**KBF2, H-2K binding factor-2, Homo sapiens [Q14663]**

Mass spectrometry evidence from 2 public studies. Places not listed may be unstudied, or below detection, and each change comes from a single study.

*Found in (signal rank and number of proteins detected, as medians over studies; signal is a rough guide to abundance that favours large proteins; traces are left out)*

- KCNR cells: #3100 of 8700 (1 study)
- Mast97 cells: #3500 of 8700 (1 study)
- MAST109 cells: #3900 of 8700 (1 study)
- SEM cells: #5300 of 8100 (1 study)